# Mycobacterium tuberculosis Rv2627c – Uncharacterized protein Rv2627c [P9WL67]

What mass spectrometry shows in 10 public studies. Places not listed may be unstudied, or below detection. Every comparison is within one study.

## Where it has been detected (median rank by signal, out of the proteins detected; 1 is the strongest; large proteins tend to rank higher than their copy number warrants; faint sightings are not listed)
cultured cells | #230 of 2100 (10 studies, middle half 220 to 560)

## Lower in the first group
corramycin (0.125x MIC, 5 d) vs DMSO, in Mycobacterium tuberculosis H37Ra cells grown in 7H9 medium with OADC: 3.1× (n=4)
acid stress pH 4.5 vs pH 6.5, in cell lysate of Mycobacterium tuberculosis clinical isolate S169 cultures: 30× (n=3)